Title: RpL38 (Large ribosomal subunit protein eL38) in Aedes aegypti

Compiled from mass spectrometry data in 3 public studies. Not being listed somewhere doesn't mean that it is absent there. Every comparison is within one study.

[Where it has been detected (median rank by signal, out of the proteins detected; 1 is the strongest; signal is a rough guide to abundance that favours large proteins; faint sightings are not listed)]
  testis (Aedes aegypti with Wolbachia pipientis) | no. 760 of 2400 (1 study)
  midgut | no. 850 of 2900 (1 study)
  Aag-2 cells | no. 790 of 1400 (1 study)

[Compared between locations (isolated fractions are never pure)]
  early embryo vs testis [Aedes aegypti]: 3.4-fold lower (n=3)